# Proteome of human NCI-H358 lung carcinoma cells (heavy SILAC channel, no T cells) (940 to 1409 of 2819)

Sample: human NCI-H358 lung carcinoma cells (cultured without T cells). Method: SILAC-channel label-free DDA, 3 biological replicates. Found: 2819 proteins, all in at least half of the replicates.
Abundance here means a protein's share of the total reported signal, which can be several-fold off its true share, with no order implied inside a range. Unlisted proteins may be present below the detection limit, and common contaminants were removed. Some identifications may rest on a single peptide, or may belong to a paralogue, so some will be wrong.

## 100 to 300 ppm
gene	accession	description
ABCC1	P33527	Multidrug resistance-associated protein 1
ALDH9A1	P49189	4-trimethylaminobutyraldehyde dehydrogenase
CDC5L	Q99459	Cell division cycle 5-like protein
COPG1	Q9Y678	Coatomer subunit gamma-1
COTL1	Q14019	Coactosin-like protein
DDX19A	Q9NUU7	ATP-dependent RNA helicase DDX19A
FDPS	P14324	Farnesyl pyrophosphate synthase
GMPS	P49915	GMP synthase [glutamine-hydrolyzing]
HCFC1	P51610	Host cell factor 1
RBM25	P49756	RNA-binding protein 25
RPL18A	Q02543	Large ribosomal subunit protein eL20
TMEM43	Q9BTV4	Transmembrane protein 43
UBE2I	P63279	SUMO-conjugating enzyme UBC9

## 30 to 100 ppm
gene	accession	name
A0A1W2PNV4	A0A1W2PNV4	Actin-related protein 2/3 complex subunit 1A
AASDHPPT	Q9NRN7	L-aminoadipate-semialdehyde dehydrogenase-phosphopantetheinyl transferase
AATF	Q9NY61	Protein AATF
ABCE1	P61221	ATP-binding cassette sub-family E member 1
ABCF1	Q8NE71	ATP-binding cassette sub-family F member 1
ABHD11	Q8NFV4	sn-1-specific diacylglycerol lipase ABHD11
ACADVL	P49748	Very long-chain specific acyl-CoA dehydrogenase, mitochondrial
ACOT7	O00154	Cytosolic acyl coenzyme A thioester hydrolase
ACOT9	Q9Y305	Acyl-coenzyme A thioesterase 9, mitochondrial
ACSL1	P33121	Long-chain-fatty-acid--CoA ligase 1
ACSL3	O95573	Fatty acid CoA ligase Acsl3
ACTL6A	O96019	Actin-like protein 6A
ADK	P55263	Adenosine kinase
ADPRS	Q9NX46	ADP-ribosylhydrolase ARH3
AFDN	P55196	Afadin
AFG3L2	Q9Y4W6	Mitochondrial inner membrane m-AAA protease component AFG3L2
AHCYL1	O43865	S-adenosylhomocysteine hydrolase-like protein 1
AHSA1	O95433	Activator of 90 kDa heat shock protein ATPase homolog 1
AK1	P00568	Adenylate kinase isoenzyme 1
ALDH1B1	P30837	Aldehyde dehydrogenase X, mitochondrial
ALDH3A2	P51648	Aldehyde dehydrogenase family 3 member A2
ALDH7A1	P49419	Alpha-aminoadipic semialdehyde dehydrogenase
ALDOC	P09972	Fructose-bisphosphate aldolase C
ANXA11	P50995	Annexin A11
AP1B1	Q10567	AP-1 complex subunit beta-1
AP2A1	O95782	AP-2 complex subunit alpha-1
API5	Q9BZZ5	Apoptosis inhibitor 5
ARF4	P18085	ADP-ribosylation factor 4
ARFIP1	P53367	Arfaptin-1
ARL6IP5	O75915	PRA1 family protein 3
ARPC2	O15144	Actin-related protein 2/3 complex subunit 2
ARPC3	O15145	Actin-related protein 2/3 complex subunit 3
ARPC5	O15511	Actin-related protein 2/3 complex subunit 5
ARPC5L	Q9BPX5	Actin-related protein 2/3 complex subunit 5-like protein
ATP1B3	P54709	Sodium/potassium-transporting ATPase subunit beta-3
ATP2B1	P20020	Plasma membrane calcium-transporting ATPase 1
ATP5F1C	P36542	ATP synthase F(1) complex subunit gamma, mitochondrial
ATP5ME	P56385	ATP synthase F(0) complex subunit e, mitochondrial
ATP5MG	O75964	ATP synthase F(0) complex subunit g, mitochondrial
ATP6V1G1	O75348	V-type proton ATPase subunit G 1
BAIAP2	Q9UQB8	BAR/IMD domain-containing adapter protein 2
BCAM	P50895	Basal cell adhesion molecule
BCAS2	O75934	Pre-mRNA-splicing factor SPF27
BID	P55957	BH3-interacting domain death agonist
BLM	P54132	RecQ-like DNA helicase BLM
BLVRB	P30043	Flavin reductase (NADPH)
BOLA2	Q9H3K6	BolA-like protein 2
BPNT1	O95861	3'(2'),5'-bisphosphate nucleotidase 1
BST2	Q10589	Bone marrow stromal antigen 2
BZW1	Q7L1Q6	eIF5-mimic protein 2
CAD	P27708	Multifunctional protein CAD
CAMK2D	Q13557	Calcium/calmodulin-dependent protein kinase type II subunit delta
CAPN2	P17655	Calpain-2 catalytic subunit
CCDC6	Q16204	Coiled-coil domain-containing protein 6
CCDC91	Q7Z6B0	Coiled-coil domain-containing protein 91
CD47	Q08722	Leukocyte surface antigen CD47
CD9	P21926	CD9 antigen
CDC37	Q16543	Hsp90 co-chaperone Cdc37
CDKN2AIP	Q9NXV6	CDKN2A-interacting protein
CDV3	Q9UKY7	Protein CDV3 homolog
CEACAM5	P06731	Cell adhesion molecule CEACAM5
CERS2	Q96G23	Ceramide synthase 2
CHCHD4	Q8N4Q1	Mitochondrial intermembrane space import and assembly protein 40
CHD4	Q14839	Chromodomain-helicase-DNA-binding protein 4
CHERP	Q8IWX8	Calcium homeostasis endoplasmic reticulum protein
CHORDC1	Q9UHD1	Cysteine and histidine-rich domain-containing protein 1
CHTOP	Q9Y3Y2	Chromatin target of PRMT1 protein
CIAPIN1	Q6FI81	Anamorsin
CKB	P12277	Creatine kinase B-type
CLNS1A	P54105	Methylosome subunit pICln
CMC1	Q7Z7K0	COX assembly mitochondrial protein homolog
CNDP2	Q96KP4	Cytosolic non-specific dipeptidase
CNNM2	Q9H8M5	Metal transporter CNNM2
COA6	Q5JTJ3	Cytochrome c oxidase assembly factor 6 homolog
COPA	P53621	Coatomer subunit alpha
COPB2	P35606	Coatomer subunit beta'
COPE	O14579	Coatomer subunit epsilon
COPS2	P61201	COP9 signalosome complex subunit 2
COPS4	Q9BT78	COP9 signalosome complex subunit 4
COPS8	Q99627	COP9 signalosome complex subunit 8
COX7A2	P14406	Cytochrome c oxidase subunit 7A2, mitochondrial
CPD	O75976	Carboxypeptidase D
CPNE3	O75131	Copine-3
CPT1A	P50416	Carnitine O-palmitoyltransferase 1, liver isoform
CPT2	P23786	Carnitine O-palmitoyltransferase 2, mitochondrial
CREB1	P16220	Cyclic AMP-responsive element-binding protein 1
CROCC	Q5TZA2	Rootletin
CRYZ	Q08257	Quinone oxidoreductase
CSDE1	O75534	Cold shock domain-containing protein E1
CSNK2B	P67870	Casein kinase II subunit beta
CTBP1	Q13363	C-terminal-binding protein 1
CTSL	P07711	Procathepsin L
CYRIB	Q9NUQ9	CYFIP-related Rac1 interactor B
CZIB	Q9NWV4	CXXC motif containing zinc binding protein
DAG1	Q14118	Dystroglycan 1
DBT	P11182	Lipoamide acyltransferase component of branched-chain alpha-keto acid dehydrogenase complex, mitochondrial
DCTN2	Q13561	Dynactin subunit 2
DCXR	Q7Z4W1	L-xylulose reductase
DDAH1	O94760	N(G),N(G)-dimethylarginine dimethylaminohydrolase 1
DDRGK1	Q96HY6	DDRGK domain-containing protein 1
DDX18	Q9NVP1	ATP-dependent RNA helicase DDX18
DDX21	Q9NR30	Nucleolar RNA helicase 2
DDX42	Q86XP3	ATP-dependent RNA helicase DDX42
DDX46	Q7L014	Probable ATP-dependent RNA helicase DDX46
DDX6	P26196	Probable ATP-dependent RNA helicase DDX6
DECR1	Q16698	2,4-dienoyl-CoA reductase [(3E)-enoyl-CoA-producing], mitochondrial
DENR	O43583	Density-regulated protein
DKC1	O60832	H/ACA ribonucleoprotein complex subunit DKC1
DLG1	Q12959	Disks large homolog 1
DNAJC3	Q13217	DnaJ homolog subfamily C member 3
DNPH1	O43598	5-hydroxymethyl-dUMP N-hydrolase
DPP3	Q9NY33	Dipeptidyl peptidase 3
DPY30	Q9C005	Protein dpy-30 homolog
DTYMK	P23919	Thymidylate kinase
DYNC1I2	Q13409	Cytoplasmic dynein 1 intermediate chain 2
DYNC1LI2	O43237	Cytoplasmic dynein 1 light intermediate chain 2
DYNLL1	P63167	Dynein light chain 1, cytoplasmic
DYNLL2	Q96FJ2	Dynein light chain 2, cytoplasmic
DYNLRB1	Q9NP97	Dynein light chain roadblock-type 1
EBP	Q15125	3-beta-hydroxysteroid-Delta(8),Delta(7)-isomerase
EDC4	Q6P2E9	Enhancer of mRNA-decapping protein 4
EEF1A2	Q05639	Elongation factor 1-alpha 2
EFHD2	Q96C19	EF-hand domain-containing protein D2
EHD1	Q9H4M9	EH domain-containing protein 1
EIF3D	O15371	Eukaryotic translation initiation factor 3 subunit D
EIF3E	P60228	Eukaryotic translation initiation factor 3 subunit E
EIF3K	Q9UBQ5	Eukaryotic translation initiation factor 3 subunit K
EIF3L	Q9Y262	Eukaryotic translation initiation factor 3 subunit L
EIF4EBP1	Q13541	Eukaryotic translation initiation factor 4E-binding protein 1
EIF5B	O60841	Eukaryotic translation initiation factor 5B
EIF6	P56537	Eukaryotic translation initiation factor 6
ELAVL1	Q15717	ELAV-like protein 1
EML4	Q9HC35	Echinoderm microtubule-associated protein-like 4
ENDOD1	O94919	Endonuclease domain-containing 1 protein
ENOPH1	Q9UHY7	Enolase-phosphatase E1
ENSA	O43768	Alpha-endosulfine
EPHA2	P29317	Ephrin type-A receptor 2
ERAP1	Q9NZ08	Endoplasmic reticulum aminopeptidase 1
ERGIC3	Q9Y282	Endoplasmic reticulum-Golgi intermediate compartment protein 3
ERLIN2	O94905	Erlin-2
ESD	P10768	S-formylglutathione hydrolase
ESYT2	A0FGR8	Extended synaptotagmin-2
ETF1	P62495	Eukaryotic peptide chain release factor subunit 1
EXOSC6	Q5RKV6	Exosome complex component MTR3
EXOSC7	Q15024	Exosome complex component RRP42
FAF2	Q96CS3	FAS-associated factor 2
FAHD1	Q6P587	Oxaloacetate tautomerase FAHD1, mitochondrial
FAM120A	Q9NZB2	Constitutive coactivator of PPAR-gamma-like protein 1
FAM162A	Q96A26	Protein FAM162A
FAM50A	Q14320	Protein FAM50A
FARSA	Q9Y285	Phenylalanine--tRNA ligase alpha subunit
FARSB	Q9NSD9	Phenylalanine--tRNA ligase beta subunit
FKBP2	P26885	Peptidyl-prolyl cis-trans isomerase FKBP2
FTO	Q9C0B1	Alpha-ketoglutarate-dependent dioxygenase FTO
FTSJ3	Q8IY81	pre-rRNA 2'-O-ribose RNA methyltransferase FTSJ3
GADD45GIP1	Q8TAE8	Large ribosomal subunit protein mL64
GART	P22102	Trifunctional purine biosynthetic protein adenosine-3
GCN1	Q92616	Stalled ribosome sensor GCN1
GCSH	P23434	Glycine cleavage system H protein, mitochondrial
GFPT1	Q06210	Glutamine--fructose-6-phosphate aminotransferase [isomerizing] 1
GLB1	P16278	Beta-galactosidase
GLRX3	O76003	Glutaredoxin-3
GLRX5	Q86SX6	Glutaredoxin-related protein 5, mitochondrial
GNAI2	P04899	Guanine nucleotide-binding protein G(i) subunit alpha-2
GNS	P15586	N-acetylglucosamine-6-sulfatase
GOLGA2	Q08379	Golgin subfamily A member 2
GOLM1	Q8NBJ4	Golgi membrane protein 1
GPS1	Q13098	COP9 signalosome complex subunit 1
GPX1	P07203	Glutathione peroxidase 1
GRB2	P62993	Growth factor receptor-bound protein 2
GRHPR	Q9UBQ7	Glyoxylate reductase/hydroxypyruvate reductase
GRIPAP1	Q4V328	GRIP1-associated protein 1
GSS	P48637	Glutathione synthetase
GSTO1	P78417	Glutathione S-transferase omega-1
GSTZ1	O43708	Maleylacetoacetate isomerase
GTF2E1	P29083	General transcription factor IIE subunit 1
GTF2F2	P13984	General transcription factor IIF subunit 2
H1-10	Q92522	Histone H1.10
H2BC1	Q96A08	Histone H2B type 1-A
HARS1	P12081	Histidine--tRNA ligase, cytoplasmic
HAT1	O14929	Histone acetyltransferase type B catalytic subunit
HDAC1	Q13547	Histone deacetylase 1
HEXA	P06865	Beta-hexosaminidase subunit alpha
HEXB	P07686	Beta-hexosaminidase subunit beta
HIBCH	Q6NVY1	3-hydroxyisobutyryl-CoA hydrolase, mitochondrial
HIC2	Q96JB3	Hypermethylated in cancer 2 protein
HLA-C	P10321	HLA class I histocompatibility antigen, C alpha chain
HM13	Q8TCT9	Signal peptide peptidase
HNRNPUL2	Q1KMD3	Heterogeneous nuclear ribonucleoprotein U-like protein 2
HSDL2	Q6YN16	Hydroxysteroid dehydrogenase-like protein 2
HSP90AB2P	Q58FF8	Putative heat shock protein HSP 90-beta 2
HSPA4L	O95757	Heat shock 70 kDa protein 4L
ICAM1	P05362	Intercellular adhesion molecule 1
IDH3B	O43837	Isocitrate dehydrogenase [NAD] subunit beta, mitochondrial
IFI16	Q16666	Gamma-interferon-inducible protein 16
IGF2R	P11717	Cation-independent mannose-6-phosphate receptor
IPO9	Q96P70	Importin-9
IRF2BP2	Q7Z5L9	Interferon regulatory factor 2-binding protein 2
ITPA	Q9BY32	Inosine triphosphate pyrophosphatase
JPT2	Q9H910	Jupiter microtubule associated homolog 2
KGD4	P82909	Alpha-ketoglutarate dehydrogenase component 4
KLC1	Q07866	Kinesin light chain 1
LACTB2	Q53H82	Endoribonuclease LACTB2
LAMP2	P13473	Lysosome-associated membrane glycoprotein 2
LARP1	Q6PKG0	La-related protein 1
LEMD2	Q8NC56	LEM domain-containing protein 2
LIMCH1	Q9UPQ0	LIM and calponin homology domains-containing protein 1
LRRC47	Q8N1G4	Leucine-rich repeat-containing protein 47
LRRFIP1	Q32MZ4	Leucine-rich repeat flightless-interacting protein 1
LSM14A	Q8ND56	Protein LSM14 homolog A
LSM3	P62310	U6 snRNA-associated Sm-like protein LSm3
LSM4	Q9Y4Z0	U6 snRNA-associated Sm-like protein LSm4
LSM6	P62312	U6 snRNA-associated Sm-like protein LSm6
LUC7L3	O95232	Luc7-like protein 3
LYAR	Q9NX58	Cell growth-regulating nucleolar protein
MACF1	Q9UPN3	Microtubule-actin cross-linking factor 1, isoforms 1/2/3/4/5
MAOA	P21397	Amine oxidase [flavin-containing] A
MAT2B	Q9NZL9	Methionine adenosyltransferase 2 subunit beta
MAX	P61244	Protein max
MCCC2	Q9HCC0	Methylcrotonoyl-CoA carboxylase beta chain, mitochondrial
MCFD2	Q8NI22	Multiple coagulation factor deficiency protein 2
MESD	Q14696	LRP chaperone MESD
MIA2	Q96PC5	Melanoma inhibitory activity protein 2
MIA3	Q5JRA6	Transport and Golgi organization protein 1 homolog
MICOS10	Q5TGZ0	MICOS complex subunit MIC10
MISP	Q8IVT2	Mitotic interactor and substrate of PLK1
MLEC	Q14165	Malectin
MMAB	Q96EY8	Corrinoid adenosyltransferase MMAB
MME	P08473	Neprilysin
MMUT	P22033	Methylmalonyl-CoA mutase, mitochondrial
MOGS	Q13724	Mannosyl-oligosaccharide glucosidase
MPHOSPH10	O00566	U3 small nucleolar ribonucleoprotein protein MPP10
MRE11	P49959	Double-strand break repair protein MRE11
MRPL50	Q8N5N7	Large ribosomal subunit protein mL50
MRPS22	P82650	Small ribosomal subunit protein mS22
MRPS23	Q9Y3D9	Small ribosomal subunit protein mS23
MRPS7	Q9Y2R9	Small ribosomal subunit protein uS7m
MRRF	Q96E11	Ribosome-recycling factor, mitochondrial
MSH2	P43246	DNA mismatch repair protein Msh2
MT1F	P04733	Metallothionein-1F
MTCH2	Q9Y6C9	Mitochondrial carrier homolog 2
MTREX	P42285	Exosome RNA helicase MTR4
MTX2	O75431	Metaxin-2
MYBBP1A	Q9BQG0	Myb-binding protein 1A
MYDGF	Q969H8	Myeloid-derived growth factor
NAA10	P41227	N-alpha-acetyltransferase 10
NADK2	Q4G0N4	NAD kinase 2, mitochondrial
NAE1	Q13564	NEDD8-activating enzyme E1 regulatory subunit
NAPA	P54920	Alpha-soluble NSF attachment protein
NARS1	O43776	Asparagine--tRNA ligase, cytoplasmic
NAT10	Q9H0A0	RNA cytidine acetyltransferase
NCSTN	Q92542	Nicastrin
NDUFA4	O00483	Cytochrome c oxidase subunit NDUFA4
NDUFA5	Q16718	NADH dehydrogenase [ubiquinone] 1 alpha subcomplex subunit 5
NDUFA8	P51970	NADH dehydrogenase [ubiquinone] 1 alpha subcomplex subunit 8
NDUFB4	O95168	NADH dehydrogenase [ubiquinone] 1 beta subcomplex subunit 4
NDUFB7	P17568	NADH dehydrogenase [ubiquinone] 1 beta subcomplex subunit 7
NDUFV2	P19404	NADH dehydrogenase [ubiquinone] flavoprotein 2, mitochondrial
NHP2	Q9NX24	H/ACA ribonucleoprotein complex subunit 2
NIPSNAP1	Q9BPW8	Protein NipSnap homolog 1
NMT1	P30419	Glycylpeptide N-tetradecanoyltransferase 1
NOMO2/NOMO3	Q5JPE7	BOS complex subunit NOMO2
NOP16	Q9Y3C1	Nucleolar protein 16
NPM3	O75607	Nucleoplasmin-3
NSF	P46459	Vesicle-fusing ATPase
NSFL1C	Q9UNZ2	NSFL1 cofactor p47
NUDT21	O43809	Cleavage and polyadenylation specificity factor subunit 5
NUDT5	Q9UKK9	ADP-sugar pyrophosphatase
NUP155	O75694	Nuclear pore complex protein Nup155
NUP214	P35658	Nuclear pore complex protein Nup214
NUP54	Q7Z3B4	Nucleoporin p54
NUP58	Q9BVL2	Nucleoporin p58/p45
NUP98	P52948	Nuclear pore complex protein Nup98-Nup96
OXSR1	O95747	Serine/threonine-protein kinase OSR1
PABPC4	Q13310	Polyadenylate-binding protein 4
PAK2	Q13177	Serine/threonine-protein kinase PAK 2
PALM2AKAP2	Q9Y2D5	PALM2-AKAP2 fusion protein
PBRM1	Q86U86	Protein polybromo-1
PBXIP1	Q96AQ6	Pre-B-cell leukemia transcription factor-interacting protein 1
PCK2	Q16822	Phosphoenolpyruvate carboxykinase [GTP], mitochondrial
PCMT1	P22061	Protein-L-isoaspartate(D-aspartate) O-methyltransferase
PCYOX1	Q9UHG3	Prenylcysteine oxidase 1
PDLIM5	Q96HC4	PDZ and LIM domain protein 5
PEA15	Q15121	Astrocytic phosphoprotein PEA-15
PELP1	Q8IZL8	Proline-, glutamic acid- and leucine-rich protein 1
PEX14	O75381	Peroxisomal membrane protein PEX14
PFDN1	O60925	Prefoldin subunit 1
PFDN4	Q9NQP4	Prefoldin subunit 4
PFDN5	Q99471	Prefoldin subunit 5
PFDN6	O15212	Prefoldin subunit 6
PFN2	P35080	Profilin-2
PHF5A	Q7RTV0	PHD finger-like domain-containing protein 5A
PHPT1	Q9NRX4	14 kDa phosphohistidine phosphatase
PKP3	Q9Y446	Plakophilin-3
PML	P29590	Protein PML
PMM2	O15305	Phosphomannomutase 2
PMPCA	Q10713	Mitochondrial-processing peptidase subunit alpha
POLE3	Q9NRF9	DNA polymerase epsilon subunit 3
POLR2A	P24928	DNA-directed RNA polymerase II subunit RPB1
PON2	Q15165	Serum paraoxonase/arylesterase 2
PPID	Q08752	Peptidyl-prolyl cis-trans isomerase D
PPIL1	Q9Y3C6	Peptidyl-prolyl cis-trans isomerase-like 1
PPP1R2/PPP1R2B	P41236	Protein phosphatase inhibitor 2
PPP1R9A	Q9ULJ8	Neurabin-1
PPP2CB	P62714	Serine/threonine-protein phosphatase 2A catalytic subunit beta isoform
PQBP1	O60828	Polyglutamine-binding protein 1
PRKAR2A	P13861	cAMP-dependent protein kinase type II-alpha regulatory subunit
PRMT1	Q99873	Protein arginine N-methyltransferase 1
PRPF4	O43172	U4/U6 small nuclear ribonucleoprotein Prp4
PRPF40A	O75400	Pre-mRNA-processing factor 40 homolog A
PRRC2C	Q9Y520	Protein PRRC2C
PSAT1	Q9Y617	Phosphoserine aminotransferase
PSMA2	P25787	Proteasome subunit alpha type-2
PSMA3	P25788	Proteasome subunit alpha type-3
PSMB3	P49720	Proteasome subunit beta type-3
PSMB4	P28070	Proteasome subunit beta type-4
PSMC5	P62195	26S proteasome regulatory subunit 8
PSMD10	O75832	26S proteasome non-ATPase regulatory subunit 10
PSMD13	Q9UNM6	26S proteasome non-ATPase regulatory subunit 13
PSMD3	O43242	26S proteasome non-ATPase regulatory subunit 3
PSMD6	Q15008	26S proteasome non-ATPase regulatory subunit 6
PSPH	P78330	Phosphoserine phosphatase
PTPN1	P18031	Tyrosine-protein phosphatase non-receptor type 1
PTRH2	Q9Y3E5	Peptidyl-tRNA hydrolase 2, mitochondrial
PTRHD1	Q6GMV3	Putative peptidyl-tRNA hydrolase PTRHD1
PYM1	Q9BRP8	Partner of Y14 and mago
RAB21	Q9UL25	Ras-related protein Rab-21
RAB25	P57735	Ras-related protein Rab-25
RAB27A	P51159	Ras-related protein Rab-27A
RAB5C	P51148	Ras-related protein Rab-5C
RAC2	P15153	Ras-related C3 botulinum toxin substrate 2
RAD50	Q92878	DNA repair protein RAD50
RALB	P11234	Ras-related protein Ral-B
RALY	Q9UKM9	RNA-binding protein Raly
RAP1A	P62834	Ras-related protein Rap-1A
RBM10	P98175	RNA-binding protein 10
RDH11	Q8TC12	Retinol dehydrogenase 11
RFC1	P35251	Replication factor C subunit 1
RHOG	P84095	Rho-related GTP-binding protein RhoG
RIDA	P52758	2-iminobutanoate/2-iminopropanoate deaminase
RING1	Q06587	E3 ubiquitin-protein ligase RING1
RLIG1	Q8N999	RNA ligase 1
RNPS1	Q15287	RNA-binding protein with serine-rich domain 1
RO60	P10155	RNA-binding protein RO60
RPA2	P15927	Replication protein A 32 kDa subunit
RPL14	P50914	Large ribosomal subunit protein eL14
RPL24	P83731	Large ribosomal subunit protein eL24
RPL34	P49207	Large ribosomal subunit protein eL34
RPL35	P42766	Large ribosomal subunit protein uL29
RPL36	Q9Y3U8	Large ribosomal subunit protein eL36
RPL36A	P83881	Large ribosomal subunit protein eL42
RPL38	P63173	Large ribosomal subunit protein eL38
RPL39P5/RPL39	Q59GN2	Putative ribosomal protein eL39-like 5
RPS16	P62249	Small ribosomal subunit protein uS9
RPS26/RPS26P11	P62854	Small ribosomal subunit protein eS26
RRP15	Q9Y3B9	RRP15-like protein
RTN3	O95197	Reticulon-3
SAP18	O00422	Histone deacetylase complex subunit SAP18
SART1	O43290	U4/U6.U5 tri-snRNP-associated protein 1
SART3	Q15020	Spliceosome associated factor 3, U4/U6 recycling protein
SCFD1	Q8WVM8	Sec1 family domain-containing protein 1
SCPEP1	Q9HB40	Retinoid-inducible serine carboxypeptidase
SDC1	P18827	Syndecan-1
SDF4	Q9BRK5	45 kDa calcium-binding protein
SEC13	P55735	Protein SEC13 homolog
SEC16A	O15027	Protein transport protein Sec16A
SEC22B	O75396	Vesicle-trafficking protein SEC22b
SEC31A	O94979	Protein transport protein Sec31A
SEC62	Q99442	Translocation protein SEC62
SEPHS1	P49903	Selenide, water dikinase 1
SF3A2	Q15428	Splicing factor 3A subunit 2
SFXN3	Q9BWM7	Sideroflexin-3
SGTA	O43765	Small glutamine-rich tetratricopeptide repeat-containing protein alpha
SH3BGRL	O75368	Adapter SH3BGRL
SH3BGRL3	Q9H299	SH3 domain-binding glutamic acid-rich-like protein 3
SH3GL1	Q99961	Endophilin-A2
SLC25A1	P53007	Tricarboxylate transport protein, mitochondrial
SLC25A24	Q6NUK1	Mitochondrial adenyl nucleotide antiporter SLC25A24
SLC25A25/SLC25A23	Q6KCM7	Mitochondrial adenyl nucleotide antiporter SLC25A25
SLC39A7	Q92504	Zinc transporter SLC39A7
SMAP	O00193	Small acidic protein
SMARCA4	P51532	SWI/SNF-related matrix-associated actin-dependent regulator of chromatin subfamily A member 4
SMARCC2	Q8TAQ2	SWI/SNF complex subunit SMARCC2
SMS	P52788	Spermine synthase
SNRPB/SNRPN	P14678	Small nuclear ribonucleoprotein-associated proteins B and B'
SNRPD1	P62314	Small nuclear ribonucleoprotein Sm D1
SNRPE	P62304	Small nuclear ribonucleoprotein E
SNRPF	P62306	Small nuclear ribonucleoprotein F
SNW1	Q13573	SNW domain-containing protein 1
SNX12	Q9UMY4	Sorting nexin-12
SNX2	O60749	Sorting nexin-2
SNX6	Q9UNH7	Sorting nexin-6
SPCS1	Q9Y6A9	Signal peptidase complex subunit 1
SPINT1	O43278	Kunitz-type protease inhibitor 1
SPR	P35270	Sepiapterin reductase
SRI	P30626	Sorcin
SRP19	P09132	Signal recognition particle 19 kDa protein
SRP9	P49458	Signal recognition particle 9 kDa protein
SRPRB	Q9Y5M8	Signal recognition particle receptor subunit beta
SRSF4	Q08170	Serine/arginine-rich splicing factor 4
SSR4	P51571	Translocon-associated protein subunit delta
STK24	Q9Y6E0	Serine/threonine-protein kinase 24
STT3A	P46977	Dolichyl-diphosphooligosaccharide--protein glycosyltransferase subunit STT3A
STX12	Q86Y82	Syntaxin-12
STX3	Q13277	Syntaxin-3
STX4	Q12846	Syntaxin-4
SUCLA2	Q9P2R7	Succinate--CoA ligase [ADP-forming] subunit beta, mitochondrial
SUPT6H	Q7KZ85	Transcription elongation factor SPT6
SYAP1	Q96A49	Synapse-associated protein 1
TBL1XR1	Q9BZK7	F-box-like/WD repeat-containing protein TBL1XR1
TCERG1	O14776	Transcription elongation regulator 1
TFG	Q92734	Protein TFG
THOC7	Q6I9Y2	THO complex subunit 7
THYN1	Q9P016	Thymocyte nuclear protein 1
TIMM44	O43615	Mitochondrial import inner membrane translocase subunit TIM44
TJP1	Q07157	Tight junction protein 1
TLN1	Q9Y490	Talin-1
TMED1	Q13445	Transmembrane emp24 domain-containing protein 1
TMED2	Q15363	Transmembrane emp24 domain-containing protein 2
TMED3	Q9Y3Q3	Transmembrane emp24 domain-containing protein 3
TMED7	Q9Y3B3	Transmembrane emp24 domain-containing protein 7
TMEM109	Q9BVC6	Voltage-gated monoatomic cation channel TMEM109
TOP2A	P11388	DNA topoisomerase 2-alpha
TRIM4	Q9C037	E3 ubiquitin-protein ligase TRIM4
TRIP11	Q15643	Thyroid receptor-interacting protein 11
TRMT112	Q9UI30	Multifunctional methyltransferase subunit TRM112-like protein
TSN	Q15631	Translin
TTC1	Q99614	Tetratricopeptide repeat protein 1
TUBA4A	P68366	Tubulin alpha-4A chain
TUBB2A	Q13885	Tubulin beta-2A chain
TWF1	Q12792	Twinfilin-1
TXLNA	P40222	Alpha-taxilin
U2SURP	O15042	U2 snRNP-associated SURP motif-containing protein
UBE2D3	P61077	Ubiquitin-conjugating enzyme E2 D3
UBE2K	P61086	Ubiquitin-conjugating enzyme E2 K
UCHL5	Q9Y5K5	Ubiquitin carboxyl-terminal hydrolase isozyme L5
UGP2	Q16851	UTP--glucose-1-phosphate uridylyltransferase
UQCC2	Q9BRT2	Ubiquinol-cytochrome c reductase complex assembly factor 2
UQCRB	P14927	Cytochrome b-c1 complex subunit 7
USP5	P45974	Ubiquitin carboxyl-terminal hydrolase 5
USP7	Q93009	Ubiquitin carboxyl-terminal hydrolase 7
UTRN	P46939	Utrophin
VAMP3	Q15836	Vesicle-associated membrane protein 3
VAT1	Q99536	Synaptic vesicle membrane protein VAT-1 homolog
VBP1	P61758	Prefoldin subunit 3
WBP11	Q9Y2W2	WW domain-binding protein 11
WDR33	Q9C0J8	pre-mRNA 3' end processing protein WDR33
WDR5	P61964	WD repeat-containing protein 5
YTHDF2	Q9Y5A9	YTH domain-containing family protein 2
YTHDF3	Q7Z739	YTH domain-containing family protein 3
ZFR	Q96KR1	Zinc finger RNA-binding protein
ZGPAT	Q8N5A5	Zinc finger CCCH-type with G patch domain-containing protein
ZMPSTE24	O75844	CAAX prenyl protease 1 homolog
ZNF207	O43670	BUB3-interacting and GLEBS motif-containing protein ZNF207
ZNF326	Q5BKZ1	DBIRD complex subunit ZNF326
ZNF598	Q86UK7	E3 ubiquitin-protein ligase ZNF598
ZNRD2	O60232	Protein ZNRD2